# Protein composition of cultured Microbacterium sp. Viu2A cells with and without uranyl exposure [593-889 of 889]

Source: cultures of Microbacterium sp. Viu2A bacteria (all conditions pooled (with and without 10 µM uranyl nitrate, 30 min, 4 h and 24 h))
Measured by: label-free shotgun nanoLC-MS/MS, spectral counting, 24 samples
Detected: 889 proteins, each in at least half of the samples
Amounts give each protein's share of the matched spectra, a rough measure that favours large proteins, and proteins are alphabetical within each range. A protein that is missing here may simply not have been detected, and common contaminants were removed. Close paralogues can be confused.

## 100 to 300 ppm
symbol	protein id	name
ackA	A0AAD3X3S4	Acetate kinase
ahcY_2	A0A4Y4B7C0	Adenosylhomocysteinase
argB	A0ACD4B9X3	Acetylglutamate kinase
argC	A0ACD4BA41	N-acetyl-gamma-glutamyl-phosphate reductase
bglX	A0A4Y4B7D3	beta-glucosidase
clpX	A0ACD4B9Y7	ATP-dependent Clp protease ATP-binding subunit ClpX
coaBC	A0AAD3X4M1	Coenzyme A biosynthesis bifunctional protein CoaBC
dapC	A0AAJ5V954	Aminotransferase
F6W70_01370	A0AAD3X2P4	Fatty acid ABC transporter ATP-binding/permease protein
F6W70_02280	A0AAD3X309	ABC transporter ATP-binding protein
F6W70_02425	A0AAD3X4N1	DUF11 domain-containing protein
F6W70_02750	A0AAD3X337	Iron-siderophore ABC transporter substrate-binding protein
F6W70_03495	A0AAD3X3M9	HAD-IA family hydrolase
F6W70_03740	A0AAD4A0N8	Uncharacterized protein
F6W70_04460	A0AAD3ZZ67	NADP-dependent oxidoreductase
F6W70_05135	A0A4Y4B5M3	LemA family protein
F6W70_05425	A0AAD3ZZS3	ABC transporter permease
F6W70_06205	A0AAD3X450	Tyrosine-protein phosphatase
F6W70_06785	A0A4Y4B983	Fumarylacetoacetate hydrolase family protein
F6W70_09300	A0A4Y4BAM3	ABC transporter
F6W70_11265	A0AAD3ZXG1	Alpha/beta hydrolase
F6W70_11570	A0AAD3X0G4	Beta-glucosidase
F6W70_11625	A0AAD3X235	Nitrate reductase
F6W70_12155	A0AAD3X0U1	FHA domain-containing protein
F6W70_12240	A0AAD3X0S0	Dehydrogenase
F6W70_12470	A0AAD3ZY35	DUF937 domain-containing protein
F6W70_12735	A0AAD3X0Y2	L-serine dehydratase
F6W70_13110	A0AAD3X151	ABC transporter substrate-binding protein
F6W70_14100	A0AAD3X1E7	Flagellin
F6W70_14335	A0AAD3X364	DNA 3'-5' helicase
F6W70_14565	A0AAD3X1Q6	2-oxo-hepta-3-ene-1,7-dioate hydratase
F6W70_14975	A0AAD3X1U8	IclR family transcriptional regulator
F6W70_15105	A0AAD3ZYR8	Exodeoxyribonuclease III
F6W70_15275	A0A4Y4B691	DNA-binding response regulator
F6W70_15820	A0AAD3X105	Uncharacterized protein
F6W70_17170	A0AAD3X0B7	ABC transporter ATP-binding protein
gatC	A0ACD4B1B5	Asp-tRNA(Asn)/Glu-tRNA(Gln) amidotransferase subunit GatC
gdhA	A0ACD4B3I3	NADP-specific glutamate dehydrogenase
glf	A0AAD3ZZF5	UDP-galactopyranose mutase
hisH	A0AAD3ZYU0	Imidazole glycerol phosphate synthase subunit HisH
hisI	A0A4Y4B5G8	Phosphoribosyl-AMP cyclohydrolase
ispDF	A0A4Y4B1G2	Bifunctional enzyme IspD/IspF
kdgK_1	A0A4Y4B770	Sugar kinase
ligA1	A0A4Y4B5C3	DNA ligase
miaB	A0A4Y4BBI7	tRNA-2-methylthio-N(6)-dimethylallyladenosine synthase
MLI01_00210	A0A4Y4B0K1	3-keto-5-aminohexanoate cleavage protein
MLI01_00550	A0A4Y4B3V6	SIS domain-containing protein
MLI01_03260	A0A4Y4B106	Dihydrolipoamide acetyltransferase component of pyruvate dehydrogenase complex
MLI01_05320	A0A4Y4B5U0	Folate-binding protein
MLI01_06070	A0A4Y4B4U7	Formimidoylglutamase
MLI01_06410	A0A4Y4B2A8	Aldo/keto reductase
MLI01_06820	A0A4Y4B6C6	Uncharacterized protein
MLI01_07060	A0A4Y4B208	MBL fold metallo-hydrolase
MLI01_10810	A0A4Y4B3K5	Pyridoxal phosphate homeostasis protein
MLI01_10960	A0A4Y4B345	Transcriptional regulator
MLI01_13060	A0A4Y4B3S5	Uncharacterized protein
MLI01_13900	A0A4Y4B3U9	Serine/threonine protein phosphatase
MLI01_17210	A0A4Y4B5B2	Glycosyl/glycerophosphate transferase
MLI01_19570	A0A4Y4B8M2	3'-5' exonuclease
MLI01_20630	A0A4Y4B5Z6	Histidine phosphatase family protein
MLI01_20940	A0A4Y4B8T6	Nucleoside phosphorylase domain-containing protein
MLI01_21220	A0A4Y4BAY4	Cytosine permease
MLI01_21550	A0A4Y4BA20	SbsA Ig-like domain-containing protein
MLI01_22830	A0A4Y4B6J0	L-glutamate gamma-semialdehyde dehydrogenase
MLI01_23500	A0A4Y4B6H5	Transporter
MLI01_24970	A0A4Y4BA12	Choline transporter
MLI01_27680	A0A4Y4BD97	Aminopeptidase
MLI01_30640	A0A4Y4BBH0	N-acetyltransferase domain-containing protein
MLI01_30780	A0A4Y4BE66	Pseudouridine synthase
MLI01_30810	A0A4Y4B9E9	Chromosome partitioning ATPase
MLI01_31990	A0A4Y4BD85	DUF3618 domain-containing protein
msrA	A0ACD4B5A0	Peptide-methionine (S)-S-oxide reductase MsrA
mtrA	A0A4Y4B8L0	DNA-binding response regulator MtrA
nadE	A0AAJ6APX8	NH(3)-dependent NAD(+) synthetase
nagA	A0AAJ5VCZ7	N-acetylglucosamine-6-phosphate deacetylase
NMQ05_02655	A0ACD4B7Z0	Aldehyde dehydrogenase family protein
NMQ05_02825	A0ACD4B860	Peptidoglycan DD-metalloendopeptidase family protein
NMQ05_03680	A0ACD4B802	Amino acid ABC transporter ATP-binding protein
NMQ05_03795	A0ACD4B8Q7	O-succinylbenzoate synthase
NMQ05_03915	A0ACD4B8U1	ABC transporter substrate-binding protein
NMQ05_05535	A0ACD4B985	ABC transporter ATP-binding protein/permease
NMQ05_05565	A0ACD4B9K1	RidA family protein
NMQ05_06025	A0ACD4B9Q8	Response regulator transcription factor
NMQ05_06040	A0ACD4B9G3	Mandelate racemase/muconate lactonizing enzyme family protein
NMQ05_06225	A0ACD4B9V6	Sugar phosphate nucleotidyltransferase
NMQ05_07265	A0ACD4BAV9	DUF3043 domain-containing protein
NMQ05_07485	A0ACD4BAJ0	RNA polymerase-binding protein RbpA
NMQ05_08345	A0ACD4BB04	RimK family alpha-L-glutamate ligase
NMQ05_09180	A0ACD4BB60	tRNA (Adenine-N1)-methyltransferase
NMQ05_09805	A0ACD4BAP4	DUF177 domain-containing protein
NMQ05_10150	A0ACD4B1T2	Uncharacterized protein
NMQ05_10155	A0ACD4B203	Acetyl-CoA C-acetyltransferase
NMQ05_10755	A0ACD4B292	Uncharacterized protein
NMQ05_11670	A0ACD4B336	DUF3107 domain-containing protein
NMQ05_13345	A0ACD4B3R1	DUF445 domain-containing protein
NMQ05_13695	A0ACD4B3E5	CarD family transcriptional regulator
NMQ05_13930	A0ACD4B4F2	HAD-IIB family hydrolase
NMQ05_14415	A0ACD4B3R5	MaoC family dehydratase N-terminal domain-containing protein
NMQ05_15675	A0ACD4B4B5	Dehydrogenase
NMQ05_16095	A0ACD4B5A6	Uncharacterized protein
NMQ05_16490	A0ACD4B521	HAD-IIA family hydrolase
NMQ05_16525	A0ACD4B4S8	Anhydro-N-acetylmuramic acid kinase
paaB	A0ACD4B9L8	1,2-phenylacetyl-CoA epoxidase subunit B
pdxY	A0AAD3X534	pyridoxal kinase
pheA	A0ACD4B4W1	Prephenate dehydratase
PWF71_00760	A0AAJ5VBJ5	SGNH/GDSL hydrolase family protein
PWF71_01575	A0AAJ5VBU5	SRPBCC family protein
PWF71_02220	A0AAJ5VC38	Divalent metal cation transporter
PWF71_02555	A0AAJ5VC82	Aldose 1-epimerase family protein
PWF71_04075	A0AAJ6AQ29	Enoyl-CoA hydratase/isomerase family protein
PWF71_07115	A0AAJ5VE07	ABC transporter permease
PWF71_08155	A0AAJ6ARH7	Transcription antitermination factor NusB
PWF71_08675	A0AAJ5VE81	Acyl-CoA thioesterase 2
PWF71_09120	A0AAJ5SGR9	Lysophospholipid acyltransferase family protein
PWF71_09565	A0AAJ5SEI1	DNA translocase FtsK
PWF71_10720	A0AAJ5SHE8	Glycosyltransferase
PWF71_14335	A0AAJ6AMB6	Kynureninase
PWF71_15710	A0AAJ5VAL5	ROK family protein
PWF71_17405	A0AAJ5VB95	DUF1684 domain-containing protein
pyrE	A0A4Y4BE23	Orotate phosphoribosyltransferase
recA	A0ACD4B200	Recombinase RecA
rnc	A0ACD4B1G0	Ribonuclease III
rpmJ	A0ACD4B4N1	50S ribosomal protein L36
rsmA	A0ACD4B368	16S rRNA (Adenine(1518)-N(6)/adenine(1519)-N(6))-dimethyltransferase RsmA
smc	A0AAJ5SLT1	Chromosome partition protein Smc
thyA	A0A4Y4B8J9	Thymidylate synthase
trmB	A0A4Y4B807	tRNA (guanine-N(7)-)-methyltransferase
uvrA2	A0A4Y4BAW1	UvrABC system protein A
yidC	A0AAJ5VB92	Membrane protein insertase YidC
yijH	A0A4Y4B6G5	Acid-resistance membrane protein
zapE	A0ACD4BBT9	Cell division protein ZapE

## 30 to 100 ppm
gene	protein id	description
A0A4Y4B4T3	A0A4Y4B4T3	Adenine phosphoribosyltransferase
A0A4Y4B5B5	A0A4Y4B5B5	Antitoxin
A0A4Y4BAG8	A0A4Y4BAG8	Transcriptional regulator
A0AAD3X3Q0	A0AAD3X3Q0	ABC transporter ATP-binding protein
aceA	A0AAJ5V900	Isocitrate lyase
aceB	A0AAJ5V9Y2	Malate synthase
acs	A0A2T7WPP7	Acetyl-coenzyme A synthetase
alr_2	A0A4Y4B844	Alanine racemase
ansA	A0A4Y4B705	Asparaginase
atoB	A0A4Y4B6Y5	Acetyl-CoA acetyltransferase
cmk	A0A4Y4B8N2	Cytidylate kinase
dcd	A0AAD3X2N3	dCTP deaminase, dUMP-forming
deoC	A0ACD4BAI1	Deoxyribose-phosphate aldolase
dxr	A0AAD3X6X4	1-deoxy-D-xylulose 5-phosphate reductoisomerase
F6W70_00385	A0A4Y4B4M5	2-oxoisovalerate dehydrogenase subunit beta
F6W70_00545	A0AAD3X2K9	Beta-lactamase family protein
F6W70_00595	A0AAD3ZZ12	Asp23/Gls24 family envelope stress response protein
F6W70_00940	A0AAD3X3Y0	Alpha-mannosidase
F6W70_01135	A0AAD3X2K3	ABC transporter ATP-binding protein
F6W70_01285	A0AAD3X4B7	Fe-S cluster assembly protein HesB
F6W70_01305	A0AAD3ZYK8	FAD-dependent oxidoreductase
F6W70_01595	A0AAD3X2M5	Shikimate dehydrogenase
F6W70_01780	A0AAD3X2T6	Lipoate--protein ligase family protein
F6W70_02810	A0AAD3X336	isochorismate synthase
F6W70_03695	A0AAD3X3G4	Tyrosine-type recombinase/integrase
F6W70_05630	A0AAD3X421	DNA 3'-5' helicase
F6W70_05680	A0AAD3ZZU9	PDZ domain-containing protein
F6W70_06010	A0AAD3ZZD8	alanine transaminase
F6W70_06105	A0AAD3X448	NADH:flavin oxidoreductase/NADH oxidase
F6W70_06195	A0AAD3X457	Alpha/beta hydrolase
F6W70_07340	A0AAD3X4P7	AAA family ATPase
F6W70_07940	A0AAD4A017	Mechanosensitive ion channel
F6W70_08050	A0AAD3X5E0	Methylcrotonoyl-CoA carboxylase
F6W70_08480	A0AAD3X4T3	PH domain-containing protein
F6W70_10240	A0AAD3X5J0	Dipeptidase
F6W70_10525	A0AAD3X5R1	DUF2255 family protein
F6W70_11215	A0AAD3X0E6	DUF917 domain-containing protein
F6W70_12135	A0AAD3X291	FHA domain-containing protein
F6W70_12515	A0AAD3X2H9	PH domain-containing protein
F6W70_13005	A0AAD3X131	GntR family transcriptional regulator
F6W70_14360	A0AAD3ZY39	Uncharacterized protein
F6W70_16280	A0AAD3ZXR0	Extracellular solute-binding protein
F6W70_16345	A0AAD3ZX27	NAD(P)/FAD-dependent oxidoreductase
F6W70_16595	A0AAD3WZJ7	HAD hydrolase-like protein
fmt	A0AAD3X869	Methionyl-tRNA formyltransferase
ftsY	A0A4Y4B6J2	Signal recognition particle receptor FtsY
hisB	A0ACD4B9Y8	Imidazoleglycerol-phosphate dehydratase HisB
hisC	A0AAD3X3M8	Aromatic amino acid aminotransferase
hpt	A0ACD4B724	Hypoxanthine phosphoribosyltransferase
ilvN	A0ACD4B1K7	Acetolactate synthase small subunit
kdgA	A0A4Y4B9K8	2-dehydro-3-deoxy-phosphogluconate aldolase
map_2	A0A4Y4B6L1	Methionine aminopeptidase
mfd	A0A4Y4B726	Transcription-repair-coupling factor
MLI01_01380	A0A4Y4B5R5	Putative dipeptidase PepE
MLI01_02400	A0A4Y4B0L6	Cytosine deaminase
MLI01_05350	A0A4Y4B596	Phosphate-specific transport system accessory protein PhoU
MLI01_06470	A0A4Y4B4Y4	Oxidoreductase
MLI01_07770	A0A4Y4B5B4	Alpha/beta hydrolase
MLI01_08420	A0A4Y4B6X4	Amidohydrolase
MLI01_08650	A0A4Y4B6D1	SGNH hydrolase
MLI01_09060	A0A4Y4B2L1	Glutathione peroxidase
MLI01_10690	A0A4Y4B7F9	DNA polymerase III subunit alpha
MLI01_11390	A0A4Y4B7M7	Amino acid ABC transporter permease
MLI01_11780	A0A4Y4B8R7	Cation transporter
MLI01_12050	A0A4Y4B7D5	Phosphoenolpyruvate-protein phosphotransferase
MLI01_12760	A0A4Y4B3P7	Dihydroxyacetone kinase subunit L
MLI01_12970	A0A4Y4B6R4	Glycerol operon regulatory protein
MLI01_14460	A0A4Y4B458	DUF3097 domain-containing protein
MLI01_15850	A0A4Y4B8E6	RNA helicase
MLI01_17740	A0A4Y4B7W5	ABC transporter ATP-binding protein
MLI01_20030	A0A4Y4B5U2	PucR family transcriptional regulator
MLI01_21200	A0A4Y4B5V3	DUF917 domain-containing protein
MLI01_21750	A0A4Y4BA43	DUF1684 domain-containing protein
MLI01_23450	A0A4Y4BAJ7	Delta-aminolevulinic acid dehydratase
MLI01_24350	A0A4Y4BAT9	ABC transporter
MLI01_24720	A0A4Y4BBX5	Oxidoreductase
MLI01_24840	A0A4Y4B9W0	ABC transporter
MLI01_24880	A0A4Y4BCG7	Amine oxidase domain-containing protein
MLI01_26020	A0A4Y4BCB8	Tyrosine specific protein phosphatases domain-containing protein
MLI01_26380	A0A4Y4BCW9	LysR substrate-binding domain-containing protein
MLI01_26910	A0A4Y4B887	2-amino-4-hydroxy-6-hydroxymethyldihydropteridine diphosphokinase
MLI01_27640	A0A4Y4BAN0	D-inositol 3-phosphate glycosyltransferase
MLI01_29710	A0A4Y4B939	NAD(P)-binding domain-containing protein
MLI01_30920	A0A4Y4BDT4	Haloacid dehalogenase
mocA	A0A4Y4B1R4	Oxidoreductase
mtlA	A0A4Y4B3I4	PTS system mannitol-specific EIICB component
murF	A0AAJ5VDN2	UDP-N-acetylmuramoyl-tripeptide--D-alanyl-D-alanine ligase
nadK2	A0A4Y4B8K1	NAD kinase
NMQ05_00515	A0ACD4B6D3	ATP-binding cassette domain-containing protein
NMQ05_02040	A0ACD4B6U3	Potassium transporter Trk
NMQ05_02105	A0ACD4BAL3	DUF3073 domain-containing protein
NMQ05_03180	A0ACD4B7N9	Nucleotidyltransferase
NMQ05_03870	A0ACD4B8X1	Uncharacterized protein
NMQ05_06520	A0ACD4B9Q2	DUF2510 domain-containing protein
NMQ05_06555	A0ACD4B9I5	Histidinol-phosphate transaminase
NMQ05_06800	A0ACD4BA39	Uncharacterized protein
NMQ05_08265	A0ACD4BB00	L-lactate dehydrogenase
NMQ05_08650	A0ACD4BB44	Aminotransferase class I/II-fold pyridoxal phosphate-dependent enzyme
NMQ05_09680	A0ACD4B1L2	RNA-binding protein
NMQ05_10315	A0ACD4B239	SDR family oxidoreductase
NMQ05_10320	A0ACD4B1U9	Dihydrofolate reductase
NMQ05_13855	A0ACD4B3F4	DNA polymerase III subunit delta
NMQ05_15135	A0ACD4B471	CBS domain-containing protein
NMQ05_15180	A0ACD4B4X0	Histidine kinase
NMQ05_15685	A0ACD4B4W9	Amino-acid N-acetyltransferase
NMQ05_16665	A0ACD4B5Q3	NRDE family protein
NS220_15275	A0A147ETV1	Thioredoxin
pgl	A0AAD3X5S5	6-phosphogluconolactonase
pstB	A0A4Y4B1N5	Phosphate import ATP-binding protein PstB
PWF71_00465	A0AAJ5VBF2	Trimethylamine monooxygenase
PWF71_01910	A0AAJ5VC26	Siderophore-interacting protein
PWF71_05025	A0AAJ6ASG0	Enoyl-CoA hydratase/isomerase family protein
PWF71_05925	A0AAJ5VDF5	Amino acid ABC transporter permease
PWF71_05985	A0AAJ5VDL5	DUF1349 domain-containing protein
PWF71_06185	A0AAJ5VDF2	DUF7507 domain-containing protein
PWF71_07030	A0AAJ6ASY0	SDR family oxidoreductase
PWF71_10350	A0AAJ5SM16	Carboxymuconolactone decarboxylase family protein
PWF71_10635	A0AAJ5V940	Membrane fusion protein biotin-lipoyl like domain-containing protein
PWF71_11665	A0AAJ5V8R6	Sugar ABC transporter substrate-binding protein
PWF71_12185	A0AAJ5SKD5	Acyl-CoA/acyl-ACP dehydrogenase
PWF71_12540	A0AAJ5SHX2	Zinc ribbon domain-containing protein
PWF71_13290	A0AAJ5V8Y9	Cystathionine gamma-synthase
PWF71_14975	A0AAJ6AP44	FAD-dependent oxidoreductase
PWF71_15410	A0AAJ5VAH2	ABC transporter ATP-binding protein
pyrH	A0ACD4B1L8	UMP kinase
recN	A0A4Y4BCY9	DNA repair protein RecN
relA	A0A4Y4B5V9	GTP pyrophosphokinase
rnhA	A0AAD3ZY04	Ribonuclease H
RSA3_01045	A0A147FCI1	DNA ligase (ATP)
RSA3_11475	A0A147F657	Uncharacterized protein
rsgA	A0A4Y4B4N1	Small ribosomal subunit biogenesis GTPase RsgA
sbcC	A0A4Y3QMG2	Nuclease SbcCD subunit C
secF	A0A4Y4BA81	Protein-export membrane protein SecF
sigR	A0A4Y4B8I7	ECF RNA polymerase sigma factor SigR
tatA	A0ACD4BAK8	Sec-independent protein translocase subunit TatA
truB	A0ACD4B1Y9	tRNA pseudouridine(55) synthase TruB
uvrB	A0AAJ5VDQ9	UvrABC system protein B
wecB	A0A4Y4B3Q3	UDP-N-acetyl glucosamine 2-epimerase
xseA	A0A4Y4B819	Exodeoxyribonuclease 7 large subunit

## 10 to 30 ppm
symbol	accession	protein
aroQ	A0ACD4BAY3	Type II 3-dehydroquinate dehydratase
dnaG	A0ACD4BBE6	DNA primase
F6W70_03635	A0AAD3ZZB6	Alpha/beta hydrolase
F6W70_04565	A0AAD3X3M7	Glycoside hydrolase family 1 protein
F6W70_08930	A0A4Y4B9Y2	PAC2 family protein
F6W70_09935	A0AAD3X5I1	M3 family metallopeptidase
F6W70_11790	A0AAD3X254	Extracellular solute-binding protein
F6W70_12125	A0AAD3ZY81	RDD domain-containing protein
F6W70_13195	A0A4Y4B8Z5	Transporter
F6W70_13280	A0A4Y4BAU2	UPF0339 protein
F6W70_13420	A0A4Y4B5X6	Methyltransferase domain-containing protein
F6W70_15035	A0AAD3X1Q3	D-2-hydroxyacid dehydrogenase
MLI01_05460	A0A4Y4B1L0	Thioredoxin-like fold domain-containing protein
MLI01_12690	A0A4Y4B7Y9	Putative enoyl-CoA hydratase/isomerase
MLI01_24930	A0A4Y4B742	Oxidoreductase
MLI01_27830	A0A4Y4B7X9	Iron-containing redox enzyme family protein
NMQ05_07030	A0ACD4BA44	CYTH domain-containing protein
NMQ05_08315	A0ACD4BAE5	Bifunctional [glutamine synthetase] adenylyltransferase/[glutamine synthetase]-adenylyl-L-tyrosine phosphorylase
NMQ05_08940	A0ACD4BB32	Glutamate synthase subunit beta
NMQ05_11430	A0ACD4B2H2	Glycosyltransferase family 2 protein
NMQ05_16210	A0ACD4B5D3	SDR family NAD(P)-dependent oxidoreductase
proC	A0AAJ5VCL2	Pyrroline-5-carboxylate reductase
PWF71_03260	A0AAJ5VCF9	LCP family protein
PWF71_11340	A0AAJ5V9N8	Aminotransferase class V-fold PLP-dependent enzyme
pyrB	A0A4Y4B9P0	Aspartate carbamoyltransferase
rapZ	A0AAD4A0E1	RNase adapter RapZ
sufS	A0AAD3X147	Cysteine desulfurase